## SLIT-ROBO Rho GTPase-activating protein 1 (Srgap1), Mus musculus

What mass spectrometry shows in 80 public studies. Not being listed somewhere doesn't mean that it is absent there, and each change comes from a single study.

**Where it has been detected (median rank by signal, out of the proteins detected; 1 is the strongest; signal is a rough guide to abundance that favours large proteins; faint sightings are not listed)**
glomeruli	#580 of 9700 (1 study)
kidney glomerulus	#940 of 8800 (1 study)
cortical neurons (Mus musculus with West Nile virus)	#1000 of 4800 (1 study)
spinal cord stem cell cultures	#1600 of 4900 (1 study)
cortical neurons	#1800 of 6000 (5 studies, 940 to 2700)
glomerulus	#1500 of 4200 (3 studies, 1400 to 1700)
podocytes	#1800 of 5500 (2 studies, 530 to 3000)
embryo head	#2300 of 7400 (1 study)
striatum	#2100 of 6100 (6 studies, 1300 to 2800)
thalamus	#2900 of 8800 (1 study)
primary neurons	#3000 of 9200 (1 study)
frontal cortex	#2400 of 5400 (2 studies, 1800 to 3000)
hippocampal neurons	#2800 of 7300 (2 studies, 1900 to 3700)
midbrain	#2400 of 5100 (1 study)
cerebellum	#2600 of 6000 (6 studies, 1700 to 3900)
brain	#2800 of 6100 (19 studies, middle half 2600 to 3600)
hippocampus	#3100 of 6500 (7 studies, 290 to 3900)
hypothalamus	#3100 of 6300 (5 studies, 2100 to 4200)
dorsal root ganglion	#3500 of 6600 (2 studies, 3400 to 3600)
retina	#3400 of 5900 (2 studies, 2700 to 4100)
embryonic cerebral cortex	#3500 of 6200 (2 studies, 3200 to 3800)
liver	#4200 of 8600 (3 studies, 3600 to 5600)
embryonic fibroblasts	#4800 of 9000 (1 study)
colon epithelial cells	#4500 of 7700 (1 study)
tenocytes	#4200 of 6200 (1 study)
kidney	#5500 of 11000 (1 study)
mini-oocytes	#4200 of 6000 (1 study)
T cells	#4900 of 7400 (1 study)

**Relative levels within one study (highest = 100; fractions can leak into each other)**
podocytes 100, mesangial cells 1, glomerular endothelial cells 1
brain 100, kidney 36, liver 35
cerebellum 100, striatum 77, tectum 75, septum 51, down to hippocampus 38

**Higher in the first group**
mouse embryonic fibroblasts and early iPSC colonies during reprogramming with Yamanaka factors | day 3 vs day 0 of reprogramming, CYLD-deficient | 2.6× (n=3)
macrophages differentiated in culture from mouse Hoxb8 progenitors with M-CSF | poly(I:C) (10 µg/ml, 24 h) vs untrained | 1.6× (n=4)
neocortex lysate of CD-1 mice | E15.5 vs E14 | 2.8× (n=3)

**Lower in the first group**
brain of C57BL/6J mice | 4 weeks vs 1 week of age | 1.8× (n=9)
EpCAM+ colonic epithelial cells sorted from distal colon of C57BL/6 mice | wild-type C. rodentium-attached cells (6 dpi) vs uninfected | 1.5× (n=3)
EpCAM+ colonic epithelial cells sorted from distal colon of C57BL/6 mice | CRM12 C. rodentium-attached cells (6 dpi) vs uninfected | 1.5× (n=3)
kidney of C57BL/6J mice | 4 weeks vs 1 week of age | 1.5× (n=10)
isolated glomeruli of mice | anti-THSD7A IgG vs control IgG, in wild-type mice | 2× (n=7)

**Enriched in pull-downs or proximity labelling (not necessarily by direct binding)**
immunoprecipitates from brain hemispheres of newborn (P0) mice | anti-MYT1L pull-down vs IgG control, in wild-type mice | 5× (n=3)
immunoprecipitates from brain hemispheres of newborn (P0) mice | anti-MYT1L pull-down vs IgG control, in heterozygous Myt1l mutant mice | quantified only in HET MYT1L IP (n=3)
immunoprecipitates from brain hemispheres of newborn (P0) mice | anti-MYT1L pull-down vs IgG control, in homozygous Myt1l mutant mice | quantified only in HOM MYT1L IP (n=3)
streptavidin pull-downs of biotinylated proteins from cultured mouse embryonic cortical neurons | Myc-BirA*-TRIM9 deltaRING pull-down vs Myc-BirA* alone | 2.9× (n=2)
streptavidin pull-downs of biotinylated proteins from cultured mouse embryonic cortical neurons | Myc-BirA*-TRIM67 deltaRING pull-down vs Myc-BirA* alone | 3.8× (n=2)

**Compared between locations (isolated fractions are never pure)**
Mus musculus | brain capillary fraction vs whole brain lysate | 2.5× lower (n=4)
Mus musculus | cerebellum vs frontal cortex | 2.6× higher (n=8)
Mus musculus | GFP-positive interneurons vs GFP-negative cells, both sham | 20× higher (n=6)
Mus musculus | dorsal spinal cord vs dorsal root ganglia | 1.9× lower (n=6)
Mus musculus | kidney vs brain | 2.8× lower (n=2)
Mus musculus | liver vs brain | 2.9× lower (n=2)
Mus musculus | podocytes vs endothelial cells | 110× higher (n=5)

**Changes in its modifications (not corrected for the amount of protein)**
S812 phosphorylation (Q91Z69): ULK1/ULK2 double knockout mouse embryonic fibroblasts | HBSS starvation (1 h) vs fed DMEM, in ULK1-re-expressing cells | 1.7× lower (n=5)
S883 phosphorylation (Q91Z69): cultured hippocampal neurons from mouse embryos (DIV21) | high KCl (56 mM, 5 min) vs low KCl (5.6 mM, 5 min) | 1.4× lower (n=4)
S985 phosphorylation (Q91Z69): mouse embryonic stem cells (E14TG2a) differentiated towards epiblast-like cells | 72 h of epiblast-like cell induction vs untreated | quantified only in 0 min (n=4)
S987 phosphorylation (Q91Z69): cortex of 4-6 week-old mice | TrkC D240A;D242A knock-in vs wild type | 1.5× lower (n=4)